## Proteome of mock-transfected human SW620 colorectal cancer cells [1-271 of 6775]

SW620 cells were derived from a lymph-node metastasis of the same colorectal cancer that gave rise to SW480, so the two form a primary-versus-metastasis pair. These cells carried a stable mock transfection and were serum-starved for 48 hours before whole-cell lysis. They act as the control for TMOD2-overexpressing cells.

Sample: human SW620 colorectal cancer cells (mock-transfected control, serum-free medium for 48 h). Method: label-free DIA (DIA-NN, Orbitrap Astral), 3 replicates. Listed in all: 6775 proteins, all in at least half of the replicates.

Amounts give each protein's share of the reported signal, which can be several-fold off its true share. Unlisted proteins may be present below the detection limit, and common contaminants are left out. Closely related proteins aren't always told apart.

gene	description	share (%)
ACTG1	Actin, cytoplasmic 2	2.8
EEF1A1	Elongation factor 1-alpha 1	1.5
H1-4	Histone H1.4	1.1
H1-5	Histone H1.5	0.91
KRT8	Keratin, type II cytoskeletal 8	0.86
PPIA	Peptidyl-prolyl cis-trans isomerase A	0.79
KRT18	Keratin, type I cytoskeletal 18	0.69
HSP90AB1	Heat shock protein HSP 90-beta	0.68
LDHB	L-lactate dehydrogenase B chain	0.66
ENO1	Alpha-enolase	0.63
GAPDH	Glyceraldehyde-3-phosphate dehydrogenase	0.61
HSP90AA1	Heat shock protein HSP 90-alpha	0.59
HSPD1	60 kDa heat shock protein, mitochondrial	0.54
PFN1	Profilin-1	0.54
PKM	Pyruvate kinase PKM	0.52
HNRNPA1	Heterogeneous nuclear ribonucleoprotein A1	0.51
EEF1G	Elongation factor 1-gamma	0.49
NPM1	Nucleophosmin	0.47
HSPA8	Heat shock cognate 71 kDa protein	0.46
TPI1	Triosephosphate isomerase	0.41
YWHAE	14-3-3 protein epsilon	0.41
PRDX4	Peroxiredoxin-4	0.4
HNRNPA2B1	Heterogeneous nuclear ribonucleoproteins A2/B1	0.4
SLC25A5	ADP/ATP translocase 2	0.38
PGK1	Phosphoglycerate kinase 1	0.38
TUBA1C	Tubulin alpha-1C chain	0.38
H2AZ1/H2AZ2	Histone H2A.Z	0.38
RPS25	Small ribosomal subunit protein eS25	0.38
NME1	Nucleoside diphosphate kinase A	0.35
H4C1	Histone H4	0.35
DDX39A	ATP-dependent RNA helicase DDX39A	0.35
EEF2	Elongation factor 2	0.34
RPS8	Small ribosomal subunit protein eS8	0.34
CFL1	Cofilin-1	0.33
RPS6	Small ribosomal subunit protein eS6	0.33
LDHA	L-lactate dehydrogenase A chain	0.33
HSP90B1	Endoplasmin	0.33
S100A4	Protein S100-A4	0.32
YWHAZ	14-3-3 protein zeta/delta	0.32
PDIA3	Protein disulfide-isomerase A3	0.31
NCL	Nucleolin	0.31
RPL6	Large ribosomal subunit protein eL6	0.31
PRDX1	Peroxiredoxin-1	0.3
RPL30	Large ribosomal subunit protein eL30	0.28
RPS18	Small ribosomal subunit protein uS13	0.28
EIF4A1	Eukaryotic initiation factor 4A-I	0.27
EZR	Ezrin	0.27
KRT19	Keratin, type I cytoskeletal 19	0.27
RPS9	Small ribosomal subunit protein uS4	0.26
RAN	GTP-binding nuclear protein Ran	0.25
RPL12	Large ribosomal subunit protein uL11	0.25
ALDOA	Fructose-bisphosphate aldolase A	0.23
RPL27A	Large ribosomal subunit protein uL15	0.23
ARHGDIA	Rho GDP-dissociation inhibitor 1	0.23
RPL22	Large ribosomal subunit protein eL22	0.22
MDH2	Malate dehydrogenase, mitochondrial	0.22
HSPA5	Endoplasmic reticulum chaperone BiP	0.22
RPL26	Large ribosomal subunit protein uL24	0.22
HNRNPU	Heterogeneous nuclear ribonucleoprotein U	0.22
RPS20	Small ribosomal subunit protein uS10	0.21
RPS3	Small ribosomal subunit protein uS3	0.21
RPS4X	Small ribosomal subunit protein eS4, X isoform	0.21
TPM4	Tropomyosin alpha-4 chain	0.21
TUBB	Tubulin beta chain	0.21
PA2G4	Proliferation-associated protein 2G4	0.21
P4HB	Protein disulfide-isomerase	0.2
RPL10A	Large ribosomal subunit protein uL1	0.2
HSPA9	Stress-70 protein, mitochondrial	0.19
XRCC6	X-ray repair cross-complementing protein 6	0.19
RPL7A	Large ribosomal subunit protein eL8	0.19
VDAC2	Non-selective voltage-gated ion channel VDAC2	0.19
RPS19	Small ribosomal subunit protein eS19	0.19
H2BC12/H2BC12L/H2BC5/…	Histone H2B type 1-K	0.19
RPL10	Large ribosomal subunit protein uL16	0.19
PPIB	Peptidyl-prolyl cis-trans isomerase B	0.19
ATP5F1A	ATP synthase F(1) complex subunit alpha, mitochondrial	0.18
YWHAB	14-3-3 protein beta/alpha	0.18
CLIC1	Chloride intracellular channel protein 1	0.18
PHB1	Prohibitin 1	0.18
HNRNPR	Heterogeneous nuclear ribonucleoprotein R	0.18
RPL34	Large ribosomal subunit protein eL34	0.18
TUBA4A	Tubulin alpha-4A chain	0.18
SFN	14-3-3 protein sigma	0.17
RPS3A	Small ribosomal subunit protein eS1	0.17
SET	Protein SET	0.17
DDX3X	ATP-dependent RNA helicase DDX3X	0.17
EIF4B	Eukaryotic translation initiation factor 4B	0.17
PPA1	Inorganic pyrophosphatase	0.17
RPL9	Large ribosomal subunit protein uL6	0.17
ARF1	ADP-ribosylation factor 1	0.17
ANXA2	Annexin A2	0.17
SUB1	Activated RNA polymerase II transcriptional coactivator p15	0.17
PHB2	Prohibitin-2	0.17
RPL23	Large ribosomal subunit protein uL14	0.17
RPSA	Small ribosomal subunit protein uS2	0.16
RPS2	Small ribosomal subunit protein uS5	0.16
RPL15	Large ribosomal subunit protein eL15	0.16
ACTN4	Alpha-actinin-4	0.16
STIP1	Stress-induced-phosphoprotein 1	0.16
RACK1	Small ribosomal subunit protein RACK1	0.16
ANP32B	Acidic leucine-rich nuclear phosphoprotein 32 family member B	0.16
NONO	Non-POU domain-containing octamer-binding protein	0.16
PABPC1	Polyadenylate-binding protein 1	0.16
PRDX6	Peroxiredoxin-6	0.15
GOT2	Aspartate aminotransferase, mitochondrial	0.15
LMNA	Prelamin-A/C	0.15
AHCY	Adenosylhomocysteinase	0.15
TUBB4B	Tubulin beta-4B chain	0.15
RPS27	Small ribosomal subunit protein eS27	0.15
RPL7	Large ribosomal subunit protein uL30	0.15
STMN1	Stathmin	0.15
RPL4	Large ribosomal subunit protein uL4	0.15
HNRNPC	Heterogeneous nuclear ribonucleoproteins C1/C2	0.14
RPS16	Small ribosomal subunit protein uS9	0.14
S100P	Protein S100-P	0.14
RPS11	Small ribosomal subunit protein uS17	0.14
HNRNPM	Heterogeneous nuclear ribonucleoprotein M	0.14
TRAP1	Heat shock protein 75 kDa, mitochondrial	0.14
SLC25A3	Solute carrier family 25 member 3	0.14
RPL13	Large ribosomal subunit protein eL13	0.14
RHOA	Transforming protein RhoA	0.14
ANP32A	Acidic leucine-rich nuclear phosphoprotein 32 family member A	0.14
TRIM28	Transcription intermediary factor 1-beta	0.14
CCT8	T-complex protein 1 subunit theta	0.13
SHMT2	Serine hydroxymethyltransferase, mitochondrial	0.13
CCT4	T-complex protein 1 subunit delta	0.13
FABP5	Fatty acid-binding protein 5	0.13
RPS17	Small ribosomal subunit protein eS17	0.13
EEF1B2	Elongation factor 1-beta	0.13
RPL27	Large ribosomal subunit protein eL27	0.13
PLEC	Plectin	0.13
CCT6A	T-complex protein 1 subunit zeta	0.13
RPS13	Small ribosomal subunit protein uS15	0.13
SFPQ	Splicing factor, proline- and glutamine-rich	0.13
MDH1	Malate dehydrogenase, cytoplasmic	0.13
YWHAG	14-3-3 protein gamma	0.13
TUFM	Elongation factor Tu, mitochondrial	0.12
HNRNPF	Heterogeneous nuclear ribonucleoprotein F	0.12
DDX5	Probable ATP-dependent RNA helicase DDX5	0.12
RANBP1	Ran-specific GTPase-activating protein	0.12
PCBP1	Poly(rC)-binding protein 1	0.12
CANX	Calnexin	0.12
VDAC1	Non-selective voltage-gated ion channel VDAC1	0.12
PAICS	Bifunctional phosphoribosylaminoimidazole carboxylase/phosphoribosylaminoimidazole succinocarboxamide synthetase	0.12
CALR	Calreticulin	0.12
MYH9	Myosin-9	0.12
DDX39B	Spliceosome RNA helicase DDX39B	0.12
TCP1	T-complex protein 1 subunit alpha	0.12
RPS27A	Ubiquitin-ribosomal protein eS31 fusion protein	0.12
VIM	Vimentin	0.12
RPS10	Small ribosomal subunit protein eS10	0.12
TKT	Transketolase	0.12
LAMP1	Lysosome-associated membrane glycoprotein 1	0.12
PARK7	Parkinson disease protein 7	0.12
NUDC	Nuclear migration protein nudC	0.11
RPL24	Large ribosomal subunit protein eL24	0.11
YBX1	Y-box-binding protein 1	0.11
XRCC5	X-ray repair cross-complementing protein 5	0.11
EEF1D	Elongation factor 1-delta	0.11
AK2	Adenylate kinase 2, mitochondrial	0.11
RPL18	Large ribosomal subunit protein eL18	0.11
CYCS	Cytochrome c	0.11
HNRNPA3	Heterogeneous nuclear ribonucleoprotein A3	0.11
RPL36	Large ribosomal subunit protein eL36	0.11
C1QBP	Complement component 1 Q subcomponent-binding protein, mitochondrial	0.11
FASN	Fatty acid synthase	0.11
MSN	Moesin	0.11
RPL11	Large ribosomal subunit protein uL5	0.11
PGAM1	Phosphoglycerate mutase 1	0.11
PSMA1	Proteasome subunit alpha type-1	0.11
RPL28	Large ribosomal subunit protein eL28	0.11
ATP5F1B	ATP synthase F(1) complex subunit beta, mitochondrial	0.11
ST13	Hsc70-interacting protein	0.11
AARS1	Alanine--tRNA ligase, cytoplasmic	0.11
FLNA	Filamin-A	0.11
SRSF1	Serine/arginine-rich splicing factor 1	0.11
HMGB2	High mobility group protein B2	0.11
UBA1	Ubiquitin-like modifier-activating enzyme 1	0.11
RPLP0	Large ribosomal subunit protein uL10	0.11
PSMA7	Proteasome subunit alpha type-7	0.11
ACTN1	Alpha-actinin-1	0.11
RPS5	Small ribosomal subunit protein uS7	0.11
RAB33B	Ras-related protein Rab-33B	0.11
GNAI2	Guanine nucleotide-binding protein G(i) subunit alpha-2	0.1
RPL3	Large ribosomal subunit protein uL3	0.1
PCBP2	Poly(rC)-binding protein 2	0.1
RAB1A	Ras-related protein Rab-1A	0.1
TPM3	Tropomyosin alpha-3 chain	0.1
NQO1	NAD(P)H dehydrogenase [quinone] 1	0.1
PEBP1	Phosphatidylethanolamine-binding protein 1	0.1
HNRNPK	Heterogeneous nuclear ribonucleoprotein K	0.1
CCT3	T-complex protein 1 subunit gamma	0.1
CCT5	T-complex protein 1 subunit epsilon	0.1
PRDX2	Peroxiredoxin-2	0.1
PCNA	Proliferating cell nuclear antigen	0.1
GSTO1	Glutathione S-transferase omega-1	0.1
PTBP1	Polypyrimidine tract-binding protein 1	0.099
COX4I1	Cytochrome c oxidase subunit 4 isoform 1, mitochondrial	0.099
KARS1	Lysine--tRNA ligase	0.098
RPS12	Small ribosomal subunit protein eS12	0.098
RPL23A	Large ribosomal subunit protein uL23	0.097
UBE2I	SUMO-conjugating enzyme UBC9	0.097
PRDX3	Thioredoxin-dependent peroxide reductase, mitochondrial	0.097
FBL	rRNA 2'-O-methyltransferase fibrillarin	0.096
XPNPEP3	Xaa-Pro aminopeptidase 3	0.094
DDX17	Probable ATP-dependent RNA helicase DDX17	0.094
SSB	Lupus La protein	0.094
SRSF3	Serine/arginine-rich splicing factor 3	0.093
RBBP7	Histone-binding protein RBBP7	0.092
ETFA	Electron transfer flavoprotein subunit alpha, mitochondrial	0.092
SNRPD2	Small nuclear ribonucleoprotein Sm D2	0.092
RPL13A	Large ribosomal subunit protein uL13	0.09
ARF4	ADP-ribosylation factor 4	0.09
FUBP1	Far upstream element-binding protein 1	0.09
ILF3	Interleukin enhancer-binding factor 3	0.089
S100A10	Protein S100-A10	0.089
ANXA3	Annexin A3	0.089
H1-0	Histone H1.0	0.088
GSTP1	Glutathione S-transferase P	0.088
RPL17	Large ribosomal subunit protein uL22	0.088
TALDO1	Transaldolase	0.088
RPL21	Large ribosomal subunit protein eL21	0.088
PRKCSH	Glucosidase 2 subunit beta	0.087
HNRNPD	Heterogeneous nuclear ribonucleoprotein D0	0.086
PRDX5	Peroxiredoxin-5, mitochondrial	0.086
CLTC	Clathrin heavy chain 1	0.085
GPI	Glucose-6-phosphate isomerase	0.085
EIF2S3	Eukaryotic translation initiation factor 2 subunit 3	0.084
SSBP1	Single-stranded DNA-binding protein, mitochondrial	0.083
BCAP31	B-cell receptor-associated protein 31	0.083
SYNCRIP	Heterogeneous nuclear ribonucleoprotein Q	0.082
HDGF	Hepatoma-derived growth factor	0.082
GANAB	Neutral alpha-glucosidase AB	0.082
EIF3J	Eukaryotic translation initiation factor 3 subunit J	0.082
EIF2S1	Eukaryotic translation initiation factor 2 subunit 1	0.081
TFRC	Transferrin receptor protein 1	0.081
RPL14	Large ribosomal subunit protein eL14	0.081
YWHAQ	14-3-3 protein theta	0.081
ATIC	Bifunctional purine biosynthesis protein ATIC	0.081
IDH2	Isocitrate dehydrogenase [NADP], mitochondrial	0.081
CCT7	T-complex protein 1 subunit eta	0.081
RAB7A	Ras-related protein Rab-7a	0.08
CS	Citrate synthase, mitochondrial	0.08
IPO7	Importin-7	0.08
APEX1	DNA repair nuclease/redox regulator APEX1	0.08
MT-CO2	Cytochrome c oxidase subunit 2	0.08
GABARAPL2	Gamma-aminobutyric acid receptor-associated protein-like 2	0.079
LRPPRC	Leucine-rich PPR motif-containing protein, mitochondrial	0.079
EIF4G1	Eukaryotic translation initiation factor 4 gamma 1	0.078
LCP1	Plastin-2	0.078
SRP9	Signal recognition particle 9 kDa protein	0.078
RPL5	Large ribosomal subunit protein uL18	0.078
SRSF2	Serine/arginine-rich splicing factor 2	0.078
VCP	Transitional endoplasmic reticulum ATPase	0.078
RPS15A	Small ribosomal subunit protein uS8	0.077
PPA2	Inorganic pyrophosphatase 2, mitochondrial	0.077
DHX9	ATP-dependent RNA helicase A	0.076
CCT2	T-complex protein 1 subunit beta	0.076
PTGES3	Prostaglandin E synthase 3	0.075
KHDRBS1	KH domain-containing, RNA-binding, signal transduction-associated protein 1	0.075
GDI2	Rab GDP dissociation inhibitor beta	0.075
AHSA1	Activator of 90 kDa heat shock protein ATPase homolog 1	0.075
MAT2A	S-adenosylmethionine synthase isoform type-2	0.075
RPL8	Large ribosomal subunit protein uL2	0.074
RPL35	Large ribosomal subunit protein uL29	0.074
ARPC4	Actin-related protein 2/3 complex subunit 4	0.074
GNB2	Guanine nucleotide-binding protein G(I)/G(S)/G(T) subunit beta-2	0.074
TAF15	TATA-binding protein-associated factor 2N	0.074
RPN1	Dolichyl-diphosphooligosaccharide--protein glycosyltransferase subunit 1	0.074
BTF3	Transcription factor BTF3	0.074
S100A11	Protein S100-A11	0.073

Linker histones H1.4 and H1.5 rank just below actin and EEF1A1. Keratins 8, 18 and 19 and S100A4 are also among the most abundant proteins.